**Gallus gallus AQR (Aquarius intron-binding spliceosomal factor)**

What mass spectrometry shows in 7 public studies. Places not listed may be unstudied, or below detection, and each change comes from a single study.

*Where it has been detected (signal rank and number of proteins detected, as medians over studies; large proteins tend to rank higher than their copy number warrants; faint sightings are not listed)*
bursa of Fabricius (Gallus gallus with Reticuloendotheliosis virus) — rank 470 of 5600 (1 study)
DT40 cells — rank 550 of 5100 (2 studies, 470 to 630)
chondrogenic micromass culture — rank 1100 of 5900 (1 study)
midbrain — rank 2300 of 5800 (1 study)
liver — rank 2800 of 5300 (1 study)
brain — rank 3100 of 6300 (1 study)

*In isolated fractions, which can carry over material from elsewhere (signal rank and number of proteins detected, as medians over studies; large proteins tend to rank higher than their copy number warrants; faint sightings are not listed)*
DT40 cells, chromatin — rank 110 of 4200 (1 study)

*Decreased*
day 15 vs day 1 of chondrogenic culture [chondrogenic micromass cultures from chicken embryonic limb bud chondroprogenitor cells]: 2.1x (n=3)